# Os02g0288200 (Neurofilament triplet M protein) in Oryza sativa [Q0E1Z2]

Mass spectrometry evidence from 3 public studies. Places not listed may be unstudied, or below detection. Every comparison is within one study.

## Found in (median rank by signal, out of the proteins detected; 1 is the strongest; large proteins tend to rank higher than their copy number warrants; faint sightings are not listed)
  shoot; rank 2300 of 4300 (1 study)
  shoot (Oryza sativa with Rhizoctonia solani); rank 2600 of 4300 (1 study)
  seed; rank 3800 of 6000 (1 study)
  leaf; rank 4600 of 7700 (2 studies, 4100 to 5000)